**Escherichia coli nuoL (NADH-quinone oxidoreductase subunit L)**

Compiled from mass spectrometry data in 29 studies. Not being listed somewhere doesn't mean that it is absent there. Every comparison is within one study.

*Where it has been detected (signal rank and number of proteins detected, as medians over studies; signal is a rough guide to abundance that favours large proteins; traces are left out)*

cultured cells: #820 of 2000 (23 studies, middle half 640 to 1100)
cultured cells (Escherichia coli with Piromyces finnis): #980 of 1600 (1 study)
biofilm: #1600 of 2500 (1 study)

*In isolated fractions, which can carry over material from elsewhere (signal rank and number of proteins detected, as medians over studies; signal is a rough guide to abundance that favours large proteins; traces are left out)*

cultured cells, inclusion bodies: #300 of 1100 (1 study)
cultured cells, membrane vesicles, gradient fraction 4: #440 of 2000 (1 study)
cultured cells, membrane vesicles, gradient fraction 3: #430 of 1600 (1 study)
cultured cells, membrane vesicles, gradient fraction 5: #480 of 2000 (1 study)
cultured cells, membrane vesicles, gradient fraction 6: #540 of 2000 (1 study)
cultured cells, membrane vesicles, gradient fraction 11: #540 of 1900 (1 study)
cultured cells, protein aggregates: #620 of 2400 (1 study)
cultured cells, membranes: #590 of 2000 (1 study)

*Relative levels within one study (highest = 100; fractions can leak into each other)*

fractions of cultured cells: membrane vesicles, gradient fraction 4 100, membrane vesicles, gradient fraction 3 85, membrane vesicles, gradient fraction 5 83, membrane vesicles, gradient fraction 2 69, down to membrane vesicles 44

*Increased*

tusA deletion vs wild type, in Escherichia coli BW25113 cells grown anaerobically in LB with nitrate: 1.9-fold (n=3)
evolved K4Me1 vs K4e parental strain, in engineered formatotrophic Escherichia coli K4 strains: 3.1-fold (n=3)

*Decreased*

lon E240K suppressor vs rnpA49 parent, both at 40 C, in Escherichia coli K-12 MG1655 cultures: 1.9-fold (n=2)
5x rnpA49 amplification vs rnpA49 parent, both at 40 C, in Escherichia coli K-12 MG1655 cultures: 1.5-fold (n=2)
2,2'-dipyridyl (iron chelation) vs no chelator, in tusA deletion, in Escherichia coli BW25113 cells grown anaerobically in LB with nitrate: 1.9-fold (n=3)